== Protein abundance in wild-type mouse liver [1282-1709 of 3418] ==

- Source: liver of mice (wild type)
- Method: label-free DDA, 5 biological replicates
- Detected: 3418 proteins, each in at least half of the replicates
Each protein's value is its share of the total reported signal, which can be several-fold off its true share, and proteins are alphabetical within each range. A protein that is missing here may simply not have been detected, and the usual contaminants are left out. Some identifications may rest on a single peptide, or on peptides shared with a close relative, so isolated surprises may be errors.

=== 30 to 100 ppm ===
Aarsd1 [Q3THG9]; Abcb7 [Q61102]; Abcc2 [Q8VI47]; Abcc6 [Q9R1S7]; Abcf1 [Q6P542]; Abhd2 [Q9QXM0]; Abracl [Q4KML4]; Acad8 [Q9D7B6]; Acin1 [Q9JIX8]; Acot12 [Q9DBK0]; Acot2 [Q9QYR9]; Acot4 [Q8BWN8]; Acsm3 [Q3UNX5]; Acsm5 [Q8BGA8]; Actc1 [P68033]; Actr1a [P61164]; Add1 [Q9QYC0]; Adi1 [Q99JT9]; Adrm1 [Q9JKV1]; Adsl [P54822]; Afmid [Q8K4H1]; Agpat2 [Q8K3K7]; Agt [P11859]; Akr1e2 [Q9DCT1]; Alcam [Q61490]; Alyref [O08583].
Anp32a [O35381]; Ap1s1 [P61967]; Apcs [P12246]; Apoc1 [P34928]; Aqp1 [Q02013]; Arl1 [P61211]; Arpc2 [Q9CVB6]; As3mt [Q91WU5]; Asxl2 [Q8BZ32]; Atp6v1e1 [P50518]; Atp6v1h [Q8BVE3]; Atxn10 [P28658]; Bin1 [O08539]; Bin2 [D3Z6Q9]; Bpnt1 [Q9Z0S1]; Bub3 [Q9WVA3]; Bzw1 [Q9CQC6]; C5 [P06684]; Cacna1a [P97445]; Cacng8 [Q8VHW2]; Cacybp [Q9CXW3]; Capn2 [O08529]; Capza1 [P47753]; Cars1 [Q9ER72]; Casp8 [O89110]; Cast [P51125].
Cavin2 [Q63918]; Ccar2 [Q8VDP4]; Ccdc167 [Q9D162]; Ccdc47 [Q9D024]; Ccs [Q9WU84]; Cd47 [Q61735]; Cdc5l [Q6A068]; Cdh1 [P09803]; Cdk5rap3 [Q99LM2]; Celsr3 [Q91ZI0]; Cenpv [Q9CXS4]; Cers2 [Q924Z4]; Ces2c [Q91WG0]; Chd4 [Q6PDQ2]; Chmp2a [Q9DB34]; Chmp4b [Q9D8B3]; Chp1 [P61022]; Clint1 [Q99KN9]; Cmas [Q99KK2]; Cnn2 [Q08093]; Cntn2 [Q61330]; Coasy [Q9DBL7]; Col6a2 [Q02788]; Cops3 [O88543]; Cops6 [O88545]; Coro1b [Q9WUM3].
Coro7 [Q9D2V7]; Cpsf6 [Q6NVF9]; Crat [P47934]; Crk [Q64010]; Cryzl2 [Q3UNZ8]; Csde1 [Q91W50]; Csrp1 [P97315]; Ctsz [Q9WUU7]; Cttn [Q60598]; Cyb5b [Q9CQX2]; Cyfip1 [Q7TMB8]; Cyp1a2 [P00186]; Cyp2c54 [Q6XVG2]; Cyp2d11 [P24457]; Cyp2f2 [P33267]; Cyp2j5 [O54749]; Cyp51a1 [Q8K0C4]; Cyp8b1 [O88962]; Dbnl [Q62418]; Dcps [Q9DAR7]; Dctn2 [Q99KJ8]; Ddah2 [Q99LD8]; Ddx17 [Q501J6]; Dhdh [Q9DBB8]; Dhrs7 [Q9CXR1]; Diaph1 [O08808].
Dkc1 [Q9ESX5]; Dmac1 [Q9CQ00]; Dnaja3 [Q99M87]; Dnajc11 [Q5U458]; Dnm1l [Q8K1M6]; Dusp3 [Q9D7X3]; Dync1i2 [O88487]; Dynlrb1 [P62627]; Edc4 [Q3UJB9]; Eftud2 [O08810]; Egfr [Q01279]; Ehd4 [Q9EQP2]; Eif2a [Q8BJW6]; Eif3k [Q9DBZ5]; Eif3l [Q8QZY1]; Eif3m [Q99JX4]; Eif4g2 [Q62448]; Eif5 [P59325]; Emc1 [Q8C7X2]; Emc7 [Q9EP72]; Endog [O08600]; Eno3 [P21550]; Eny2 [Q9JIX0]; Epb41l2 [O70318]; Eppk1 [Q8R0W0]; Eps8l2 [Q99K30].
Etf1 [Q8BWY3]; Etnppl [Q8BWU8]; Exosc6 [Q8BTW3]; FAM120A [Q6A0A9]; Fam162a [Q9D6U8]; Farsb [Q9WUA2]; Fdx1 [P46656]; Fdxr [Q61578]; Fech [P22315]; Fermt3 [Q8K1B8]; Fkbp3 [Q62446]; Fkbp5 [Q64378]; Fkbp8 [O35465]; Foxa2 [P35583]; Ftl1 [P29391]; Fubp1 [Q91WJ8]; Gars1 [Q9CZD3]; Gbp2 [Q9Z0E6]; Gdi1 [P50396]; Gldc [Q91W43]; Glo1 [Q9CPU0]; Glyat [Q91XE0]; Gm2a [Q60648]; Gnas [Q6R0H7]; Gnb2 [P62880]; Gne [Q91WG8].
Gnpnat1 [Q9JK38]; Gorasp2 [Q99JX3]; Gpd1l [Q3ULJ0]; Gphn [Q8BUV3]; Gpx4 [O70325]; Grb2 [Q60631]; Gspt1 [Q8R050]; Gstt3 [Q99L20]; Hacd2 [Q9D3B1]; Hal [P35492]; Hdhd3 [Q9CYW4]; Hmox2 [O70252]; Hnrnph1 [O35737]; Hnrnpul2 [Q00PI9]; Hpgd [Q8VCC1]; Hsd3b1 [P24815]; Hspg2 [Q05793]; Ide [Q9JHR7]; Ifi204 [P0DOV2]; Igf2 [P09535]; Il1rn [P25085]; Ilf2 [Q9CXY6]; Ilvbl [Q8BU33]; Inmt [P40936]; Ints3 [Q7TPD0]; Ipo5 [Q8BKC5].
Iqgap1 [Q9JKF1]; Irgm1 [Q60766]; Isyna1 [Q9JHU9]; Itgb2 [P11835]; Itih3 [Q61704]; Itih4 [A6X935]; Jpt2 [Q6PGH2]; Kcnma1 [Q08460]; Kdelr2 [Q9CQM2]; Keg1 [Q9DCY0]; Kgd4 [Q9CQX8]; Kif5b [Q61768]; Klhdc10 [Q6PAR0]; Lactb2 [Q99KR3]; Lage3 [Q9CR70]; Larp1 [Q6ZQ58]; Letmd1 [Q924L1]; Lgals3bp [Q07797]; Lgmn [O89017]; Lig3 [P97386]; Lpp [Q8BFW7]; Lsm12 [Q9D0R8]; Luc7l2 [Q7TNC4]; Lypla1 [P97823]; Lypla2 [Q9WTL7]; Lyplal1 [Q3UFF7].
Macroh2a2 [Q8CCK0]; Mal2 [Q8BI08]; Man1a1 [P45700]; Man2b1 [O09159]; Map2k2 [Q63932]; Map4 [P27546]; Mapk1 [P63085]; Mapre1 [Q61166]; Mars1 [Q68FL6]; Mat2b [Q99LB6]; Mcee [Q9D1I5]; Mcm3 [P25206]; Mcm5 [P49718]; Mcm6 [P97311]; Mcm7 [Q61881]; Metap2 [O08663]; Mgst3 [Q9CPU4]; Mia3 [Q8BI84]; Mix23 [Q8R3Q6]; Mpo [P11247]; Mrpl19 [Q9D338]; Mrpl39 [Q9JKF7]; Mrpl40 [Q9Z2Q5]; Mrps7 [Q80X85]; Msn [P26041]; mt-Co3 [P00416].
Mtdh [Q80WJ7]; Mtnd4 [P03911]; Mtx1 [P47802]; Mvd [Q99JF5]; Mybbp1a [Q7TPV4]; Naga [Q9QWR8]; Nampt [Q99KQ4]; Napa [Q9DB05]; Ndrg1 [Q62433]; Ndufa7 [Q9Z1P6]; Ndufb6 [Q3UIU2]; Ndufb9 [Q9CQJ8]; Ndufc2 [Q9CQ54]; Necap1 [Q9CR95]; Nfs1 [Q9Z1J3]; Nmi [O35309]; Nmt1 [O70310]; Nop58 [Q6DFW4]; Npepps [Q11011]; Nsdhl [Q9R1J0]; Nt5c1a [A3KFX0]; Nucb1 [Q02819]; Nudt19 [P11930]; Numa1 [E9Q7G0]; Ola1 [Q9CZ30]; Opa1 [P58281].
Oplah [Q8K010]; Ostf1 [Q62422]; Ig gamma-3 chain C region (P03987); Pafah1b2 [Q61206]; Pak2 [Q8CIN4]; Pals2 [Q9JLB0]; Pam16 [Q9CQV1]; Paqr9 [Q6TCG2]; Pbld2 [Q9CXN7]; Pctp [P53808]; Pdap1 [Q3UHX2]; Pdcd5 [P56812]; Pdlim1 [O70400]; Pex16 [Q91XC9]; Pex6 [Q99LC9]; Pfas [Q5SUR0]; Pgrmc2 [Q80UU9]; Phpt1 [Q9DAK9]; Phyhd1 [Q9DB26]; Pin4 [Q9CWW6]; Pitpna [P53810]; Pitrm1 [Q8K411]; Plaa [P27612]; Plin3 [Q9DBG5]; Pm20d1 [Q8C165]; Pnpo [Q91XF0].
Poldip2 [Q91VA6]; Ppa2 [Q91VM9]; Ppif [Q99KR7]; Ppm1a [P49443]; Ppm1b [P36993]; Ppp1r7 [Q3UM45]; Ppp2ca [P63330]; Ppp2r2a [Q6P1F6]; Ppp2r5a [Q6PD03]; Prcp [Q7TMR0]; Prkar1a [Q9DBC7]; Prkar2a [P12367]; Prpf3 [Q922U1]; Prpf8 [Q99PV0]; Prpsap1 [Q9D0M1]; Prrc1 [Q3UPH1]; Psmb10 [O35955]; Psmd6 [Q99JI4]; Psmd9 [Q9CR00]; Puf60 [Q3UEB3]; Pura [P42669]; Pxmp2 [P42925]; Pycr3 [Q9DCC4]; Pygm [Q9WUB3]; Uncharacterized protein C2orf72 homolog (Q9CYS6); Rab9a [Q9R0M6].
Rac1 [P63001]; Ranbp1 [P34022]; Rap1a [P62835]; Rap1gds1 [E9Q912]; Rbbp4 [Q60972]; Rbm39 [Q8VH51]; Rbp4 [Q00724]; Rbx1 [P62878]; Rdh5 [O55240]; Retsat [Q64FW2]; Rhoa [Q9QUI0]; Rnf213 [E9Q555]; Rpl26 [P61255]; Rpl32 [P62911]; Rpl37a [P61514]; Rrm1 [P07742]; Rsl1d1 [Q8BVY0]; RTRAF [Q9CQE8]; Ruvbl2 [Q9WTM5]; Sae1 [Q9R1T2]; Safb [D3YXK2]; Samm50 [Q8BGH2]; Sar1a [P36536]; Sarnp [Q9D1J3]; Sars1 [P26638]; Scamp1 [Q8K021].
Scamp3 [O35609]; Scarb1 [Q61009]; Scrn3 [Q3TMH2]; Sec24a [Q3U2P1]; Sel1l [Q9Z2G6]; Selenbp2 [Q63836]; Septin7 [O55131]; Serpina3n [Q91WP6]; Serpina7 [P61939]; Serpinb6 [Q60854]; Serpinc1 [P32261]; Sf3a3 [Q9D554]; Sh3bgrl2 [Q8BG73]; Shisa7 [Q8C3Q5]; Slc25a12 [Q8BH59]; Slc25a15 [Q9WVD5]; Slc25a42 [Q8R0Y8]; Slirp [Q9D8T7]; Smap2 [Q7TN29]; Snrnp70 [Q62376]; Snrpd3 [P62320]; Snrpg [P62309]; Snx12 [O70493]; Snx6 [Q6P8X1]; Sod1 [P08228]; Son [Q9QX47].
Sorbs2 [Q3UTJ2]; Sp1 [O89090]; Spag9 [Q58A65]; Spcs2 [Q9CYN2]; Spryd4 [Q91WK1]; Sri [Q6P069]; Srp68 [Q8BMA6]; Srsf7 [Q8BL97]; Ssb [P32067]; Stat1 [P42225]; Stbd1 [Q8C7E7]; Strn [O55106]; Stt3b [Q3TDQ1]; Sult1d1 [Q3UZZ6]; Suox [Q8R086]; Syap1 [Q9D5V6]; Taco1 [Q8K0Z7]; Tars1 [Q9D0R2]; Tbca [P48428]; Tgtp1 [Q62293]; Thop1 [Q8C1A5]; Timm17b [Q9Z0V7]; Tm9sf4 [Q8BH24]; Tmcc2 [Q80W04]; Tmed4 [Q8R1V4]; Tmem214 [Q8BM55].
Tmem86b [Q497J1]; Tmx1 [Q8VBT0]; Tnc [Q80YX1]; Tnni2 [P13412]; Tnnt3 [Q9QZ47]; Tomm20 [Q9DCC8]; Tpd52l2 [Q9CYZ2]; Tpm1 [P58771]; Tpm2 [P58774]; Tpp1 [O89023]; Trappc14 [Q3UTZ3]; Trnt1 [Q8K1J6]; Tsn [Q62348]; Twf1 [Q91YR1]; Txndc12 [Q9CQU0]; Uap1l1 [Q3TW96]; Uba2 [Q9Z1F9]; Ubqln1 [Q8R317]; Ubr4 [A2AN08]; Ufc1 [Q9CR09]; Ufd1 [P70362]; Ufl1 [Q8CCJ3]; Unc45a [Q99KD5]; Urod [P70697]; Usp14 [Q9JMA1]; Usp24 [B1AY13].
Vamp8 [O70404]; Vps26a [P40336]; Vps29 [Q9QZ88]; Vtn [P29788]; Vwa5a [Q99KC8]; Xpnpep1 [Q6P1B1]; Xpnpep3 [B7ZMP1]; Xpo1 [Q6P5F9]; Xrcc5 [P27641]; Yars1 [Q91WQ3]; Znf207 [Q9JMD0]; Znf503 [Q7TMA2].